## RNH70 (RNA exonuclease 1), Saccharomyces cerevisiae

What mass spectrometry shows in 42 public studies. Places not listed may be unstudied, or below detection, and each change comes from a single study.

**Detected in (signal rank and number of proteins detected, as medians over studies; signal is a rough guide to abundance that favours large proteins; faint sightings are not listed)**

• cultured cells | #2100 of 3800 (37 studies, middle half 1800 to 2300)

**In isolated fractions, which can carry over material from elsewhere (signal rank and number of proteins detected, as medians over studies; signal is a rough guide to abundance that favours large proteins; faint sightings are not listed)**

• cultured cells, insoluble fraction | #490 of 2800 (1 study)
• cultured cells, chromatin | #1000 of 4600 (1 study)

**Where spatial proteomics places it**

• nucleus | yeast cells

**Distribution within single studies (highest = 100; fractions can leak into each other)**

• fractions of cultured cells: 78,000 g pellet 100, cytosol 70, 3,000 g pellet 67, 24,000 g pellet 66, down to 1,000 g pellet 47

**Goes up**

• Saccharomyces cerevisiae chemostat cultures at dilution rate 0.2 per hour | nitrogen limitation (C/N 50) vs carbon limitation | 1.5× (n=2)
• Saccharomyces cerevisiae cells | 42 °C for 60 min vs 25 °C, wild type | 3.1× (n=3)
• Saccharomyces cerevisiae cells | 42 °C for 60 min vs 25 °C, Hsf1-depleted Msn2/4-deleted cells | 2.3× (n=3)
• Saccharomyces cerevisiae anchor-away strain cells | Hsf1 depletion with Msn2/Msn4 deletion vs control strain, at 37 °C for 30 min | 3× (n=3)
• diploid SK1 budding yeast cells | 10 h vs 0 h in sporulation medium | 2.5× (n=3)
• whole cells of Saccharomyces cerevisiae strain BY4741 | oleate vs glucose as carbon source | 1.6× (n=4)

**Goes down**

• wild-type Saccharomyces cerevisiae cells grown in SCD medium | tunicamycin (4 h) vs untreated | 1.9× (n=4)
• wild-type Saccharomyces cerevisiae cells grown in SCD medium | rpn4 deletion vs wild type, both untreated | 1.5× (n=4)
• soluble fraction of Saccharomyces cerevisiae cultures | 37 °C for 30 min vs 25 °C | 3.6× (n=6)
• soluble fraction of Saccharomyces cerevisiae cultures | 37 °C for 30 min then recovery at 25 °C vs 25 °C | 3.4× (n=3)
• Saccharomyces cerevisiae BY4741 cells | 2 h glycerol at 37°C vs glucose, wild type | 2.1× (n=4)

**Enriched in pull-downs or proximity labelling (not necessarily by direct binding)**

• anti-FLAG pull-downs from Saccharomyces cerevisiae cells | FLAG-tagged Jlp2 pull-down vs HA-tagged Jlp2 control | 5.1× (n=4)

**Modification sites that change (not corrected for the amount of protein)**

• S27 phosphorylation (P53331): Saccharomyces cerevisiae cells grown in synthetic dextrose complete medium | rapamycin for 1 h vs untreated, in npr1 deletion cells | 1.7× lower (n=3)